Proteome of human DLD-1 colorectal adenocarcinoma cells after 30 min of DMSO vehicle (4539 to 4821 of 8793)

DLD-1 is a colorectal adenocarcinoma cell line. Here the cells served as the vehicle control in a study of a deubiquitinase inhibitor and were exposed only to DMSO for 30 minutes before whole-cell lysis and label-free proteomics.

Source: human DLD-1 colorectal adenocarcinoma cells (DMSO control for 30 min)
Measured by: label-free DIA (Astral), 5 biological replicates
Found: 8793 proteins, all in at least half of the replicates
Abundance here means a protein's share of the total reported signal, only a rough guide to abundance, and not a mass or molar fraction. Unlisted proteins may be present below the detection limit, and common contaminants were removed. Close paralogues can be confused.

CCNT2: 13 ppm; PSMB10: 13 ppm; GIT2: 13 ppm; XPNPEP3: 13 ppm; SPNS1: 13 ppm; CBLL1: 13 ppm; GALK2: 13 ppm; POLRMT: 13 ppm; SPRYD7: 13 ppm; PTPRK: 13 ppm; CEP170B: 13 ppm; PARD3B: 13 ppm; OCRL: 13 ppm; RAF1: 13 ppm; ORMDL2: 13 ppm; CIB1: 13 ppm; BAD: 13 ppm; ZMYND8: 13 ppm; ZC3H13: 13 ppm; LMF2: 13 ppm; ANAPC5: 13 ppm; APOBEC3B: 13 ppm; RLIG1: 13 ppm; ARRB2: 13 ppm; ZNF148: 13 ppm; GRPEL2: 13 ppm.
PRNP: 13 ppm; BLTP3A: 13 ppm; PRPF18: 13 ppm; PRMT7: 13 ppm; PARG: 13 ppm; COMMD10: 13 ppm; CRYBG2: 13 ppm; FAM234A: 13 ppm; RFK: 13 ppm; GDF15: 13 ppm; SLC35A3: 13 ppm; OSBPL6: 13 ppm; ORC2: 13 ppm; SPECC1: 13 ppm; TBCEL: 13 ppm; PPP1R21: 13 ppm; NFAT5: 13 ppm; GTF2A2: 13 ppm; CHCHD1: 13 ppm; STBD1: 13 ppm; RBMS2: 13 ppm; ORC4: 13 ppm; RIOK3: 13 ppm; SLC20A1: 13 ppm; FKBP7: 13 ppm; AURKA: 13 ppm.
BORCS6: 13 ppm; PPP1R9A: 13 ppm; RNF214: 13 ppm; NSMCE4A: 13 ppm; KNSTRN: 13 ppm; CEP76: 13 ppm; SMAD5: 13 ppm; PDPR: 13 ppm; RPIA: 13 ppm; DHRS7B: 13 ppm; GFM2: 13 ppm; INTS13: 13 ppm; COX16: 13 ppm; F8A1: 13 ppm; NUP42: 13 ppm; CALD1: 13 ppm; MTIF3: 13 ppm; TFB2M: 13 ppm; GTF2H3: 13 ppm; ATP6V0A2: 13 ppm; VTI1B: 13 ppm; SLC7A6OS: 13 ppm; ATXN3: 13 ppm; SHOC2: 13 ppm; APAF1: 13 ppm; CLCN7: 13 ppm.
MICAL3: 13 ppm; SLC67A1: 13 ppm; AGPAT2: 13 ppm; RABGEF1: 13 ppm; NDFIP1: 13 ppm; HYI: 13 ppm; TXNRD3: 13 ppm; CDX2: 13 ppm; LCN2: 13 ppm; MED18: 13 ppm; UBE2F: 13 ppm; CFAP36: 13 ppm; RAP2C: 13 ppm; TLE3: 13 ppm; RNF31: 13 ppm; CARMIL1: 13 ppm; CDYL: 13 ppm; VPS13A: 13 ppm; PIK3C3: 13 ppm; AGTPBP1: 13 ppm; DUSP11: 13 ppm; LTBR: 13 ppm; ZDHHC5: 12 ppm; MID1IP1: 12 ppm; FOCAD: 12 ppm; DAP: 12 ppm.
FNTB: 12 ppm; ZNF800: 12 ppm; MORC2: 12 ppm; RASA1: 12 ppm; ELP4: 12 ppm; UBIAD1: 12 ppm; WIZ: 12 ppm; TRAPPC13: 12 ppm; CEP55: 12 ppm; INTS4: 12 ppm; HSF1: 12 ppm; FAM193A: 12 ppm; FERMT1: 12 ppm; ECSIT: 12 ppm; FMNL1: 12 ppm; P3H4: 12 ppm; FSAF1: 12 ppm; BECN1: 12 ppm; NOM1: 12 ppm; BNIP1: 12 ppm; TTC39B: 12 ppm; B2M: 12 ppm, detected in 4 of 5; LAMB2: 12 ppm; MTMR6: 12 ppm; INPPL1: 12 ppm; PLXNA1: 12 ppm.
AVEN: 12 ppm; PRKD2: 12 ppm; DUS1L: 12 ppm; TAF7: 12 ppm; ZCRB1: 12 ppm; STK17B: 12 ppm; LATS1: 12 ppm; PPIP5K2: 12 ppm; PCBD2: 12 ppm; ARMCX3: 12 ppm; CACUL1: 12 ppm; MAN1A2: 12 ppm; NBR1: 12 ppm; CAMLG: 12 ppm; ALG11: 12 ppm; PEX11B: 12 ppm; MCM3AP: 12 ppm; AP1AR: 12 ppm; TRIM59: 12 ppm; MTHFR: 12 ppm; METTL2B: 12 ppm; SMIM12: 12 ppm; FPGT: 12 ppm; ENDOG: 12 ppm; LENG1: 12 ppm; ANO10: 12 ppm.
PRUNE1: 12 ppm; AP4E1: 12 ppm; PEX3: 12 ppm; RSBN1: 12 ppm; CDCA8: 12 ppm; REEP3: 12 ppm; EHMT2: 12 ppm; BCL2L15: 12 ppm; TUBE1: 12 ppm; POM121C: 12 ppm; DPP7: 12 ppm; PPOX: 12 ppm; MALSU1: 12 ppm; CFAP97: 12 ppm; MED30: 12 ppm; SMIM20: 12 ppm; LAMC1: 12 ppm; MICALL2: 12 ppm; ZFYVE16: 12 ppm; SLC25A46: 12 ppm; C5orf24: 12 ppm; RNF14: 12 ppm; MLKL: 12 ppm; KHK: 12 ppm; PET100: 12 ppm; SIGIRR: 12 ppm.
TBC1D10B: 12 ppm; LUM: 12 ppm; NSUN4: 12 ppm; ARMC8: 12 ppm; HOMER3: 12 ppm; AURKB: 12 ppm; ATP1A3: 12 ppm; CEBPB: 12 ppm; NCOA4: 12 ppm; CP: 12 ppm; STK10: 12 ppm; DOCK5: 12 ppm; FBXO7: 12 ppm; CNOT11: 12 ppm; SNX15: 12 ppm; TMEM209: 12 ppm; SIKE1: 12 ppm; TNIP1: 12 ppm; PDZD8: 12 ppm; CSRP2: 12 ppm; CASP2: 12 ppm; MGAT1: 12 ppm; GMEB1: 12 ppm; CXorf38: 12 ppm; ING5: 12 ppm; SLC35F2: 12 ppm.
TNFAIP8: 12 ppm; ZBTB8OS: 12 ppm; MED25: 12 ppm; RDH13: 12 ppm; BET1L: 12 ppm; EPDR1: 12 ppm; AP4B1: 12 ppm; ITGB5: 12 ppm; FBXO44: 12 ppm; ARHGAP21: 12 ppm; GALNT10: 12 ppm; MED28: 12 ppm; CYB561: 12 ppm; MYO9B: 12 ppm; TAF9B: 12 ppm; ZFAND6: 12 ppm; GM2A: 12 ppm; CDC34: 12 ppm; KIAA1671: 12 ppm; INTS1: 12 ppm; SLC6A9: 12 ppm; MOSPD2: 12 ppm; KCT2: 12 ppm; LYRM4: 12 ppm; PIK3R2: 12 ppm; MAN1B1: 12 ppm.
ABHD17B: 12 ppm; STARD3NL: 12 ppm; NHERF2: 12 ppm; PTCD1: 12 ppm; NAT14: 12 ppm; PLA2G15: 12 ppm; OARD1: 12 ppm; PTRH1: 12 ppm; C3orf38: 12 ppm; RPAP2: 12 ppm; PSMB9: 12 ppm; RBL2: 12 ppm; ABT1: 12 ppm; CENPH: 12 ppm; SLC7A6: 11 ppm; CACTIN: 11 ppm; PRKRIP1: 11 ppm; UPF3A: 11 ppm; MIOS: 11 ppm; RCC1L: 11 ppm; NEDD1: 11 ppm; POLR3D: 11 ppm; NF1: 11 ppm; TPK1: 11 ppm; RPP14: 11 ppm; ZMIZ1: 11 ppm.
ENC1: 11 ppm; TTI2: 11 ppm; BORCS7: 11 ppm; TRAPPC1: 11 ppm; CYBRD1: 11 ppm; GEMIN8: 11 ppm; WDR48: 11 ppm; SRR: 11 ppm; CHEK1: 11 ppm; CYP20A1: 11 ppm; ZC2HC1A: 11 ppm; HSDL1: 11 ppm; ACSS1: 11 ppm; SLC9A1: 11 ppm; HAUS3: 11 ppm; CDCA2: 11 ppm; TMSB10: 11 ppm; FHOD1: 11 ppm; XIAP: 11 ppm; RIC8B: 11 ppm; ADO: 11 ppm; NDFIP2: 11 ppm; STK38L: 11 ppm.